# PSPTO_3602 Rhs family protein, Pseudomonas syringae

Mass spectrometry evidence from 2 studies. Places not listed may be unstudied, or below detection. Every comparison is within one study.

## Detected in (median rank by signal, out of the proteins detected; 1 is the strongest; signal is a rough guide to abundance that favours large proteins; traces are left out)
• leaf (Arabidopsis thaliana with Pseudomonas syringae)  rank 1400 of 5400 (1 study)

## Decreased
• Pseudomonas syringae pv. tomato DC3000 cells grown in KB medium | evolved strains after long-term serial passaging vs ancestral strain | 3.3x (n=3)
• Pseudomonas syringae pv. tomato DC3000 cells grown in KB medium | fleQ deletion vs wild type | 1.5x (n=4)